# Plasma stress-related metabolites in unstressed mdx versus wild-type mice

Mdx mice carry a nonsense mutation in the dystrophin gene and develop muscle degeneration resembling Duchenne muscular dystrophy. Here, plasma from unstressed male mdx and wild-type mice was compared using a targeted panel of metabolites linked to stress, redox balance and protein breakdown. Blood was taken by cardiac puncture after euthanasia.

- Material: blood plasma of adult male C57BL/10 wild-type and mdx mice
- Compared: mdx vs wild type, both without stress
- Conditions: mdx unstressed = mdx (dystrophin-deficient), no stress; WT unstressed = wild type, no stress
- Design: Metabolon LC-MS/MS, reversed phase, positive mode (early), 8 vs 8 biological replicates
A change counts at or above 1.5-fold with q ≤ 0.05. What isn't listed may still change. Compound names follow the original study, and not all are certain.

Of 25 compounds compared, 9 were higher and none lower in “mdx unstressed” than in “WT unstressed”.

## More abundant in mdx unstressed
Carnosine: 8.5x, q=9e-07; 5'-Methylthioadenosine: 3x, q=0.0005; Cysteinylglycine disulfide (tentative): 2.9x, q=0.0001; Cysteine-glutathione disulfide: 2.6x, q=0.003; N6-Carboxymethyllysine: 2.4x, q=0.006; Glutathione disulfide: 2.3x, q=0.006; N6,N6,N6-Trimethyllysine: 2x, q=0.003; Taurine: 1.6x, q=0.003; Fructosyllysine: 1.6x, q=0.01.

Carnosine, a dipeptide abundant in skeletal muscle, shows by far the largest rise in mdx plasma. Oxidized thiols also rise, namely glutathione disulfide, cysteine-glutathione disulfide and cysteinylglycine disulfide, which fits oxidative stress. The glycation products fructosyllysine and N6-carboxymethyllysine are higher as well.